**Burkholderia cenocepacia orbG Dioxygenase**

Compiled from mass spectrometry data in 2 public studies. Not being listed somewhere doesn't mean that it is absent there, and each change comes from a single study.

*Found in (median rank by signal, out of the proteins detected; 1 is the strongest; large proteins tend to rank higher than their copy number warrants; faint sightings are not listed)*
- cultured cells	rank 820 of 2200 (2 studies, 690 to 960)

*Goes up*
- pglL deletion vs wild type [Burkholderia cenocepacia K56-2 whole cells grown in LB]: 1.5-fold (n=5)
- OGC deletion vs wild type [Burkholderia cenocepacia K56-2 whole cells grown in LB]: 1.8-fold (n=5)
- pglL and OGC double deletion vs wild type [Burkholderia cenocepacia K56-2 whole cells grown in LB]: 1.5-fold (n=5)